== PP_5273 (Oxidoreductase, putative) in Pseudomonas putida ==

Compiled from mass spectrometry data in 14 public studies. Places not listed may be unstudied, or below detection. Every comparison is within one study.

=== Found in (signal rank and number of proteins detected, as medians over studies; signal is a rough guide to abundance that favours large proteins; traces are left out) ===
* cultured cells | rank 1100 of 2000 (14 studies, middle half 1100 to 1200)

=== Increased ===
* isoprenol vs no isoprenol [Pseudomonas putida KT2440 strain HGL0640 cultured in M9 glucose medium]: 1.5x (n=3)
* 48 h vs 8 h in deepwell plates [Pseudomonas putida KT2440 engineered strain 2595]: 1.7x (n=3)

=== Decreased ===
* gacA deletion vs parent strain [engineered Pseudomonas putida KT2440 strain 2162 cells]: 1.7x (n=4)